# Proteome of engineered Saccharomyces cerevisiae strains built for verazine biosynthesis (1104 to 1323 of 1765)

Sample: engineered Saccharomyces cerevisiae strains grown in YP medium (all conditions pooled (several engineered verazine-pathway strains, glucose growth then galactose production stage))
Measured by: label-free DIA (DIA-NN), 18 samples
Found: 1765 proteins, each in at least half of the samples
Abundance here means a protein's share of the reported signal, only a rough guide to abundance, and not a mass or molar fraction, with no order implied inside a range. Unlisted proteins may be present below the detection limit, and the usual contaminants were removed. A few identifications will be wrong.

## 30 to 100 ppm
ABP140
ADE8
AIM18
AIM21
AIM41
AIM46
APL2
APL4
ARC19
ARE2
ARG8
ARL1
ARO7
ARO9
ARP4
ATG27
BAP2
BRO1
BRX1
CCC1
CCR4
CDC11
CDC31
CDC39
CDC42
CIS3
CKA1
CNA1
COA1
COA6
COG8
COQ11
COQ9
COX14
CYC7
DBP3
DDR48
DHH1
DIS3
DOG2
DPH5
EAP1
EBP2
ECM14
ELP3
EMG1
EMP46
EMP47
ERG28
ERO1
ERP4
ERV29
ETT1
FAR8
FET5
FMP41
GCD1
GCD2
GCN20
GIR2
GLO2
GLO4
GPA1
GPM2
GSY1
GYP7
HAM1
HBN1
HEK2
HEM13
HEM3
HIF1
HOG1
HRB1
IAH1
KAP104
KRE33
KTR1
LSM5
LSM6
MBA1
MCY1
MDY2
MET13
MET22
MIC12
MIC27
MNN9
MOG1
MRP13
MRP4
MRPL1
MRPL17
MRPL35
MRPL40
MRPS5
MRPS9
MSC3
MVP1
NAM9
NAS2
NET1
NIC96
NIF3
NOC2
NOG1
NOP7
NOT3
NPA3
NPL6
NSG2
NUC1
NUP100
NUP57
NYV1
OLE1
OTU1
PAT1
PBP1
PDC6
PDR16
PET123
PEX14
PEX30
PFK26
PGA3
PGM1
PHO8
PHO85
PIC2
PIK1
PMR1
PRO1
PRS1
PSP1
PUP1
PUP3
PYC2
RAV1
RBG2
RCF2
RET3
RFA2
RFC1
RFC3
RFS1
RIB5
RPA135
RPB11
RPB3
RPF2
RPL24B
RRB1
RRP9
RSM23
SAF1
SAM4
SCJ1
SCO1
SCO2
SCW10
SDH5
SDH8
SEC1
SEC22
SFT2
SGT1
SHS1
SKI6
SLC1
SLF1
SLM1
SNF4
SRM1
SSO1
STF1
SWP1
SXM1
TCD2
TIM10
TIM21
TMA22
TMA7
TMT1
TPK2
UBA2
UBP1
UBP14
UGO1
URE2
UTP10
UTP15
VHS3
VPS4
VPS5
VPS74
VTI1
XKS1
XPT1
YCF1
YCR090C
YDL144C
YFH1
YFR006W
YGR054W
YGR210C
YHR112C
YIL108W
YIM1
YLH47
YLR225C
YLR345W
YMC1
YML079W
YMR178W
YPK1
YPL067C
YPR172W
YRA2
YSC84